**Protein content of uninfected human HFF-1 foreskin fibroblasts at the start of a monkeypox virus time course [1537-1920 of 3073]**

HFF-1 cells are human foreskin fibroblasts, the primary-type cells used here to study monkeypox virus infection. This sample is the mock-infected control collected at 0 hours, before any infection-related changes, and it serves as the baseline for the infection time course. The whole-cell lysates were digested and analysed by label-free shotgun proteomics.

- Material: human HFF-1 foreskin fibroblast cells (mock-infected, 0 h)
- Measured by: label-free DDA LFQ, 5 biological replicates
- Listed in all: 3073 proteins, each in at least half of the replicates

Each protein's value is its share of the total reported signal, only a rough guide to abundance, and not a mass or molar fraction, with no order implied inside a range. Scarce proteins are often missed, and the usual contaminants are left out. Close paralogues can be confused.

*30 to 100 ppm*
gene	protein name
ABCC1	Multidrug resistance-associated protein 1
ABCF2	ATP-binding cassette sub-family F member 2
ABCF3	ATP-binding cassette sub-family F member 3
ACAA1	3-ketoacyl-CoA thiolase, peroxisomal
ACAA2	3-ketoacyl-CoA thiolase, mitochondrial
ACACA	Acetyl-CoA carboxylase 1
ACAP2	Arf-GAP with coiled-coil, ANK repeat and PH domain-containing protein 2
ACOT9	Acyl-coenzyme A thioesterase 9, mitochondrial
ACTG1	Actin, cytoplasmic 2
ADD1	Alpha-adducin
ADGRE5	Adhesion G protein-coupled receptor E5
AFAP1	Actin filament-associated protein 1
AHCYL1	S-adenosylhomocysteine hydrolase-like protein 1
AIMP2	Aminoacyl tRNA synthase complex-interacting multifunctional protein 2
AIP	AH receptor-interacting protein
ANO6	Anoctamin-6
AP1M1	AP-1 complex subunit mu-1
AP2S1	AP-2 complex subunit sigma
AP3S1	AP-3 complex subunit sigma-1
APP	Amyloid-beta precursor protein
ARFGAP1	ADP-ribosylation factor GTPase-activating protein 1
ARHGEF12	Rho guanine nucleotide exchange factor 12
ARSA	Arylsulfatase A
ASNS	Asparagine synthetase [glutamine-hydrolyzing]
ATP5MF	ATP synthase F(0) complex subunit f, mitochondrial
ATP6V1C1	V-type proton ATPase subunit C 1
ATXN10	Ataxin-10
BAG6	Large proline-rich protein BAG6
BCAP29	B-cell receptor-associated protein 29
BCAT1	Branched-chain-amino-acid aminotransferase, cytosolic
BID	BH3-interacting domain death agonist
BLMH	Bleomycin hydrolase
BPNT1	3'(2'),5'-bisphosphate nucleotidase 1
BRIX1	Ribosome biogenesis protein BRX1 homolog
C1orf198	Uncharacterized protein C1orf198
CAB39	Calcium-binding protein 39
CBFB	Core-binding factor subunit beta
CBX1	Chromobox protein homolog 1
CBX5	Chromobox protein homolog 5
CCAR1	Cell division cycle and apoptosis regulator protein 1
CCDC93	Coiled-coil domain-containing protein 93
CD151	CD151 antigen
CD248	Endosialin
CD276	CD276 antigen
CD9	CD9 antigen
CDH13	Cadherin-13
CDK4	Cyclin-dependent kinase 4
CDK5RAP3	CDK5 regulatory subunit-associated protein 3
CHAMP1	Chromosome alignment-maintaining phosphoprotein 1
CHID1	Chitinase domain-containing protein 1
CHORDC1	Cysteine and histidine-rich domain-containing protein 1
CHTOP	Chromatin target of PRMT1 protein
CLIP1	CAP-Gly domain-containing linker protein 1
CLNS1A	Methylosome subunit pICln
CMBL	Carboxymethylenebutenolidase homolog
CNOT1	CCR4-NOT transcription complex subunit 1
COL4A1	Collagen alpha-1(IV) chain
COPS3	COP9 signalosome complex subunit 3
COX17	Cytochrome c oxidase copper chaperone
COX6B1	Cytochrome c oxidase subunit 6B1
CTIF	CBP80/20-dependent translation initiation factor
CTTNBP2NL	CTTNBP2 N-terminal-like protein
CUL1	Cullin-1
CYB5R1	NADH-cytochrome b5 reductase 1
CYBRD1	Plasma membrane ascorbate-dependent reductase CYBRD1
CYC1	Cytochrome c1, heme protein, mitochondrial
DCTD	Deoxycytidylate deaminase
DCTN3	Dynactin subunit 3
DDAH1	N(G),N(G)-dimethylarginine dimethylaminohydrolase 1
DDAH2	Putative hydrolase DDAH2
DDX21	Nucleolar RNA helicase 2
DERL1	Derlin-1
DGKA	Diacylglycerol kinase alpha
DHCR24	Delta(24)-sterol reductase
DIAPH1	Protein diaphanous homolog 1
DKC1	H/ACA ribonucleoprotein complex subunit DKC1
DNAJB1	DnaJ homolog subfamily B member 1
DNAJC10	DnaJ homolog subfamily C member 10
DNAJC7	DnaJ homolog subfamily C member 7
DOHH	Deoxyhypusine hydroxylase
DPM1	Dolichol-phosphate mannosyltransferase subunit 1
DYNLT1	Dynein light chain Tctex-type 1
ECI1	Enoyl-CoA delta isomerase 1, mitochondrial
ECPAS	Proteasome adapter and scaffold protein ECM29
EFHD1	EF-hand domain-containing protein D1
EFHD2	EF-hand domain-containing protein D2
EIF1AX	Eukaryotic translation initiation factor 1A, X-chromosomal
EIF2AK2	Interferon-induced, double-stranded RNA-activated protein kinase
EIF2B3	Translation initiation factor eIF2B subunit gamma
EIF4E	Eukaryotic translation initiation factor 4E
EIF4G3	Eukaryotic translation initiation factor 4 gamma 3
EMC1	ER membrane protein complex subunit 1
EMILIN1	EMILIN-1
EML4	Echinoderm microtubule-associated protein-like 4
EMP3	Epithelial membrane protein 3
ENOPH1	Enolase-phosphatase E1
EPHA2	Ephrin type-A receptor 2
EPS8	Epidermal growth factor receptor kinase substrate 8
ERAP1	Endoplasmic reticulum aminopeptidase 1
ERGIC3	Endoplasmic reticulum-Golgi intermediate compartment protein 3
ESYT2	Extended synaptotagmin-2
EXOC1	Exocyst complex component 1
EXOC3	Exocyst complex component 3
EXOC7	Exocyst complex component 7
FADS2	Acyl-CoA 6-desaturase
FAM98A	Protein FAM98A
FARP1	FERM, ARHGEF and pleckstrin domain-containing protein 1
FBN1	Fibrillin-1
FEN1	Flap endonuclease 1
FGF2	Fibroblast growth factor 2
FKBP11	Peptidyl-prolyl cis-trans isomerase FKBP11
FNDC3B	Fibronectin type III domain-containing protein 3B
FYCO1	FYVE and coiled-coil domain-containing protein 1
GAR1	H/ACA ribonucleoprotein complex subunit 1
GATD3	Glutamine amidotransferase-like class 1 domain-containing protein 3, mitochondrial
GEMIN5	Gem-associated protein 5
GFUS	GDP-L-fucose synthase
GGH	Gamma-glutamyl hydrolase
GJA1	Gap junction alpha-1 protein
GNA11	Guanine nucleotide-binding protein subunit alpha-11
GNA13	Guanine nucleotide-binding protein subunit alpha-13
GOLGA3	Golgin subfamily A member 3
GOLPH3	Golgi phosphoprotein 3
GORASP2	Golgi reassembly-stacking protein 2
GPD2	Glycerol-3-phosphate dehydrogenase, mitochondrial
GPNMB	Transmembrane glycoprotein NMB
GPSM1	G-protein-signaling modulator 1
GRB2	Growth factor receptor-bound protein 2
GRPEL1	GrpE protein homolog 1, mitochondrial
GSTT1	Glutathione S-transferase theta-1
GULP1	PTB domain-containing engulfment adapter protein 1
H1-0	Histone H1.0
HBS1L	HBS1-like protein
HDAC1	Histone deacetylase 1
HDAC2	Histone deacetylase 2
HDGFL2	Hepatoma-derived growth factor-related protein 2
HECTD1	E3 ubiquitin-protein ligase HECTD1
HIBADH	3-hydroxyisobutyrate dehydrogenase, mitochondrial
HM13	Signal peptide peptidase
HMGB3	High mobility group protein B3
HMGCL	Hydroxymethylglutaryl-CoA lyase, mitochondrial
HS1BP3	HCLS1-binding protein 3
HSDL2	Hydroxysteroid dehydrogenase-like protein 2
ICAM1	Intercellular adhesion molecule 1
IDH3A	Isocitrate dehydrogenase [NAD] subunit alpha, mitochondrial
IDH3B	Isocitrate dehydrogenase [NAD] subunit beta, mitochondrial
IDUA	Alpha-L-iduronidase
IFIT5	Interferon-induced protein with tetratricopeptide repeats 5
IKBKB	Inhibitor of nuclear factor kappa-B kinase subunit beta
ITGB5	Integrin beta-5
ITSN1	Intersectin-1
KDELR3	ER lumen protein-retaining receptor 3
KDSR	3-ketodihydrosphingosine reductase
KHDRBS3	KH domain-containing, RNA-binding, signal transduction-associated protein 3
KRT7	Keratin, type II cytoskeletal 7
LEMD2	LEM domain-containing protein 2
LETM1	Mitochondrial proton/calcium exchanger protein
LGALS3BP	Galectin-3-binding protein
LIPA	Lysosomal acid lipase/cholesteryl ester hydrolase
LMCD1	LIM and cysteine-rich domains protein 1
LPXN	Leupaxin
LRRFIP2	Leucine-rich repeat flightless-interacting protein 2
LSM4	U6 snRNA-associated Sm-like protein LSm4
LSS	Lanosterol synthase
MAPK15	Mitogen-activated protein kinase 15
MAPK3	Mitogen-activated protein kinase 3
MCM2	DNA replication licensing factor MCM2
MCTS1	Malignant T-cell-amplified sequence 1
MEAK7	MTOR-associated protein MEAK7
MIA3	Transport and Golgi organization protein 1 homolog
MMUT	Methylmalonyl-CoA mutase, mitochondrial
MOB1A/MOB1B	MOB kinase activator 1A
MPZL1	Myelin protein zero-like protein 1
MRE11	Double-strand break repair protein MRE11
MRTO4	mRNA turnover protein 4 homolog
MTHFD1L	Monofunctional C1-tetrahydrofolate synthase, mitochondrial
MYO18A	Unconventional myosin-XVIIIa
MYO1E	Unconventional myosin-Ie
NAE1	NEDD8-activating enzyme E1 regulatory subunit
NCKAP1	Nck-associated protein 1
NCOA4	Nuclear receptor coactivator 4
NCSTN	Nicastrin
NDUFA6	NADH dehydrogenase [ubiquinone] 1 alpha subcomplex subunit 6
NDUFA9	NADH dehydrogenase [ubiquinone] 1 alpha subcomplex subunit 9, mitochondrial
NDUFB9	NADH dehydrogenase [ubiquinone] 1 beta subcomplex subunit 9
NDUFV2	NADH dehydrogenase [ubiquinone] flavoprotein 2, mitochondrial
NEMF	Ribosome quality control complex subunit NEMF
NENF	Neudesin
NFKB2	Nuclear factor NF-kappa-B p100 subunit
NHERF2	Na(+)/H(+) exchange regulatory cofactor NHE-RF2
NHLRC2	NHL repeat-containing protein 2
NIBAN1	Protein Niban 1
NIT2	Omega-amidase NIT2
NOP2	28S rRNA (cytosine(4447)-C(5))-methyltransferase
NRBP1	Nuclear receptor-binding protein
NUFIP2	FMR1-interacting protein NUFIP2
NUP133	Nuclear pore complex protein Nup133
NUP205	Nuclear pore complex protein Nup205
NUP50	Nuclear pore complex protein Nup50
NUP93	Nuclear pore complex protein Nup93
OCIAD1	OCIA domain-containing protein 1
OPA1	Dynamin-like GTPase OPA1, mitochondrial
OSBP	Oxysterol-binding protein 1
OSBPL3	Oxysterol-binding protein-related protein 3
OVCA2	Esterase OVCA2
PARP4	Protein mono-ADP-ribosyltransferase PARP4
PBXIP1	Pre-B-cell leukemia transcription factor-interacting protein 1
PCK2	Phosphoenolpyruvate carboxykinase [GTP], mitochondrial
PDAP1	28 kDa heat- and acid-stable phosphoprotein
PDHB	Pyruvate dehydrogenase E1 component subunit beta, mitochondrial
PDXDC1	Pyridoxal-dependent decarboxylase domain-containing protein 1
PHLDB1	Pleckstrin homology-like domain family B member 1
PHLDB2	Pleckstrin homology-like domain family B member 2
PI4KA	Phosphatidylinositol 4-kinase alpha
PLAA	Phospholipase A-2-activating protein
PLBD2	Putative phospholipase B-like 2
PLPBP	Pyridoxal phosphate homeostasis protein
PML	Protein PML
PMM2	Phosphomannomutase 2
PMPCA	Mitochondrial-processing peptidase subunit alpha
POFUT2	GDP-fucose protein O-fucosyltransferase 2
POLR2E	DNA-directed RNA polymerases I, II, and III subunit RPABC1
POTEE/POTEF	POTE ankyrin domain family member E
PPID	Peptidyl-prolyl cis-trans isomerase D
PPP1R12C	Protein phosphatase 1 regulatory subunit 12C
PPP1R2/PPP1R2B	Protein phosphatase inhibitor 2
PPP1R9B	Neurabin-2
PREB	Guanine nucleotide-exchange factor SEC12
PREP	Prolyl endopeptidase
PRKAA1	5'-AMP-activated protein kinase catalytic subunit alpha-1
PRKRA	Interferon-inducible double-stranded RNA-dependent protein kinase activator A
PRMT5	Protein arginine N-methyltransferase 5
PRPF4	U4/U6 small nuclear ribonucleoprotein Prp4
PRPF40A	Pre-mRNA-processing factor 40 homolog A
PRPSAP2	Phosphoribosyl pyrophosphate synthase-associated protein 2
PRRC2C	Protein PRRC2C
PSMB8	Proteasome subunit beta type-8
PSMD10	26S proteasome non-ATPase regulatory subunit 10
PSPH	Phosphoserine phosphatase
PTGR1	Prostaglandin reductase 1
PTPN23	Tyrosine-protein phosphatase non-receptor type 23
PURA	Transcriptional activator protein Pur-alpha
PWP1	Periodic tryptophan protein 1 homolog
PYGL	Glycogen phosphorylase, liver form
QKI	KH domain-containing RNA-binding protein QKI
QPRT	Nicotinate-nucleotide pyrophosphorylase [carboxylating]
RAB3GAP1	Rab3 GTPase-activating protein catalytic subunit
RAB3GAP2	Rab3 GTPase-activating protein non-catalytic subunit
RAD50	DNA repair protein RAD50
RANBP2	E3 SUMO-protein ligase RanBP2
RANBP3	Ran-binding protein 3
RBFOX2	RNA binding protein fox-1 homolog 2
RBM12	RNA-binding protein 12
RBM26	RNA-binding protein 26
RBM39	RNA-binding protein 39
RBPMS	RNA-binding protein with multiple splicing
RECK	Reversion-inducing cysteine-rich protein with Kazal motifs
RELA	Transcription factor p65
REXO2	Oligoribonuclease, mitochondrial
RFTN1	Raftlin
RHEB	GTP-binding protein Rheb
RIC8A	Chaperone Ric-8A
RND3	Rho-related GTP-binding protein RhoE
RNPS1	RNA-binding protein with serine-rich domain 1
RPS4Y1	Small ribosomal subunit protein eS4, Y isoform 1
RRM1	Ribonucleoside-diphosphate reductase large subunit
RRP12	RRP12-like protein
RUFY1	RUN and FYVE domain-containing protein 1
SACM1L	Phosphatidylinositol-3-phosphatase SAC1
SAMM50	Sorting and assembly machinery component 50 homolog
SAR1B	Small COPII coat GTPase SAR1B
SARNP	SAP domain-containing ribonucleoprotein
SART1	U4/U6.U5 tri-snRNP-associated protein 1
SCAMP2	Secretory carrier-associated membrane protein 2
SCAMP3	Secretory carrier-associated membrane protein 3
SCPEP1	Retinoid-inducible serine carboxypeptidase
SCYL1	N-terminal kinase-like protein
SDHB	Succinate dehydrogenase [ubiquinone] iron-sulfur subunit, mitochondrial
SEC23IP	SEC23-interacting protein
SEC24A	Protein transport protein Sec24A
SEC24B	Protein transport protein Sec24B
SF3A2	Splicing factor 3A subunit 2
SF3B4	Splicing factor 3B subunit 4
SF3B5	Splicing factor 3B subunit 5
SF3B6	Splicing factor 3B subunit 6
SFXN3	Sideroflexin-3
SGSH	N-sulphoglucosamine sulphohydrolase
SGTA	Small glutamine-rich tetratricopeptide repeat-containing protein alpha
SHROOM3	Protein Shroom3
SKIC2	Superkiller complex protein 2
SKIC3	Superkiller complex protein 3
SKIC8	Superkiller complex protein 8
SLC2A1	Solute carrier family 2, facilitated glucose transporter member 1
SLC35F6	Solute carrier family 35 member F6
SLC39A14	Metal cation symporter ZIP14
SLC6A6	Sodium- and chloride-dependent taurine transporter
SLIRP	SRA stem-loop-interacting RNA-binding protein, mitochondrial
SMARCC2	SWI/SNF complex subunit SMARCC2
SMARCD1	SWI/SNF-related matrix-associated actin-dependent regulator of chromatin subfamily D member 1
SMARCE1	SWI/SNF-related matrix-associated actin-dependent regulator of chromatin subfamily E member 1
SMC1A	Structural maintenance of chromosomes protein 1A
SMC4	Structural maintenance of chromosomes protein 4
SMS	Spermine synthase
SNRPB2	U2 small nuclear ribonucleoprotein B''
SNRPG/SNRPGP15	Small nuclear ribonucleoprotein G
SNTB1	Beta-1-syntrophin
SNW1	SNW domain-containing protein 1
SNX4	Sorting nexin-4
SNX5	Sorting nexin-5
SOAT1	Sterol O-acyltransferase 1
SP100	Nuclear autoantigen Sp-100
SPAG9	C-Jun-amino-terminal kinase-interacting protein 4
SPART	Spartin
SRRT	Serrate RNA effector molecule homolog
SRSF5	Serine/arginine-rich splicing factor 5
STAU1	Double-stranded RNA-binding protein Staufen homolog 1
STK10	Serine/threonine-protein kinase 10
STK24	Serine/threonine-protein kinase 24
STRN3	Striatin-3
STX12	Syntaxin-12
STX5	Syntaxin-5
SUB1	Activated RNA polymerase II transcriptional coactivator p15
SUCLG1	Succinate--CoA ligase [ADP/GDP-forming] subunit alpha, mitochondrial
SUMO1	Small ubiquitin-related modifier 1
SYMPK	Symplekin
SYNE1	Nesprin-1
SYPL1	Synaptophysin-like protein 1
TAPBP	Tapasin
TBC1D15	TBC1 domain family member 15
TBCE	Tubulin-specific chaperone E
TBL2	Transducin beta-like protein 2
TCERG1	Transcription elongation regulator 1
TCIRG1	V-type proton ATPase 116 kDa subunit a 3
TCOF1	Treacle protein
TECR	Very-long-chain enoyl-CoA reductase
TFAM	Transcription factor A, mitochondrial
THOP1	Thimet oligopeptidase
TM9SF2	Transmembrane 9 superfamily member 2
TM9SF4	Transmembrane 9 superfamily member 4
TMED1	Transmembrane emp24 domain-containing protein 1
TMED4	Transmembrane emp24 domain-containing protein 4
TMEM119	Transmembrane protein 119
TOLLIP	Toll-interacting protein
TOMM70	Mitochondrial import receptor subunit TOM70
TOP2B	DNA topoisomerase 2-beta
TOR1AIP2	Torsin-1A-interacting protein 2
TP53I3	Quinone oxidoreductase PIG3
TPMT	Thiopurine S-methyltransferase
TRAP1	Heat shock protein 75 kDa, mitochondrial
TRIP10	Cdc42-interacting protein 4
TRIP11	Thyroid receptor-interacting protein 11
TRMT112	Multifunctional methyltransferase subunit TRM112-like protein
TSNAX	Translin-associated protein X
TST	Thiosulfate sulfurtransferase
TTC1	Tetratricopeptide repeat protein 1
TUBG1	Tubulin gamma-1 chain
UBA3	NEDD8-activating enzyme E1 catalytic subunit
UBE2M	NEDD8-conjugating enzyme Ubc12
UBE2Z	Ubiquitin-conjugating enzyme E2 Z
UBTF	Nucleolar transcription factor 1
UBXN1	UBX domain-containing protein 1
UFC1	Ubiquitin-fold modifier-conjugating enzyme 1
UFD1	Ubiquitin recognition factor in ER-associated degradation protein 1
UFL1	E3 UFM1-protein ligase 1
UQCRQ	Cytochrome b-c1 complex subunit 8
USP10	Ubiquitin carboxyl-terminal hydrolase 10
USP47	Ubiquitin carboxyl-terminal hydrolase 47
USP7	Ubiquitin carboxyl-terminal hydrolase 7
USP9X	Ubiquitin carboxyl-terminal hydrolase 9X
VAPB	Vesicle-associated membrane protein-associated protein B/C
VDAC3	Non-selective voltage-gated ion channel VDAC3
WASH3P/WASH2P/WASHC1	Putative WAS protein family homolog 3
WASHC4	WASH complex subunit 4
WASL	Actin nucleation-promoting factor WASL
WBP11	WW domain-binding protein 11
WDR18	WD repeat-containing protein 18
WDR44	WD repeat-containing protein 44
XRN2	5'-3' exoribonuclease 2
YES1	Tyrosine-protein kinase Yes
YLPM1	YLP motif-containing protein 1
ZC3H15	Zinc finger CCCH domain-containing protein 15
ZC3HAV1	Zinc finger CCCH-type antiviral protein 1
ZNF326	DBIRD complex subunit ZNF326
ZPR1	Zinc finger protein ZPR1